**DG 17:0_20:4**

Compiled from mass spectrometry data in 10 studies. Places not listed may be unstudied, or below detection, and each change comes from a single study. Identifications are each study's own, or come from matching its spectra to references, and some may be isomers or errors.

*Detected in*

* basal ganglia (Mus musculus) [2 studies]
* cerebellum (Mus musculus) [2 studies]
* hypothalamus (Mus musculus) [2 studies]
* medulla (Mus musculus) [2 studies]
* midbrain (Mus musculus) [2 studies]
* pons (Mus musculus) [2 studies]
* thalamus (Mus musculus) [2 studies]
* liver (Mus musculus) [2 studies]
* superior frontal white matter (Homo sapiens) [1 study]
* superior parietal grey matter (Homo sapiens) [1 study]
* superior parietal white matter (Homo sapiens) [1 study]
* aortic valve (Homo sapiens) [1 study]
* U2OS cells (Homo sapiens) [1 study]
* cerebral cortex (Mus musculus) [1 study]
* hippocampus (Mus musculus) [1 study]
* olfactory bulb (Mus musculus) [1 study]
* lung (Mus musculus) [1 study]
* lung (Mus musculus with Mycobacterium tuberculosis) [1 study]
* liver tumor (Mus musculus) [1 study]
* mPDAC1 cells (Mus musculus) [1 study]
* pancreatic cancer cells (Mus musculus) [1 study]

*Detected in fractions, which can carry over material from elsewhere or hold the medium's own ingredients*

* skeletal muscle, mitochondria (Mus musculus) [1 study]

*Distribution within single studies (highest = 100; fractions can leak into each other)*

* Mus musculus: medulla 100, pons 76, cerebellum 73, thalamus 46, down to olfactory bulb 7

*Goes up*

* tung oil-BSA vs fatty acid-free BSA, cells in TIFM [mouse mPDAC1 pancreatic cancer cells cultured in TIFM (tumor interstitial fluid medium)]: 2.3× (n=3)

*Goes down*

* 4 weeks after Mycobacterium tuberculosis infection vs uninfected [lung of adult female BALB/c mice]: 1.5× (n=6)
* 12 weeks after Mycobacterium tuberculosis infection vs uninfected [lung of adult female BALB/c mice]: 1.9× (n=5)

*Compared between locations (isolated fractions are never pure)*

* cerebellum vs cerebral cortex [brain regions of 92-week-old wild-type C57BL/6N mice]: 2.8× higher (n=16)
* olfactory bulb vs cerebral cortex [brain regions of 92-week-old wild-type C57BL/6N mice]: 2.1× lower (n=15)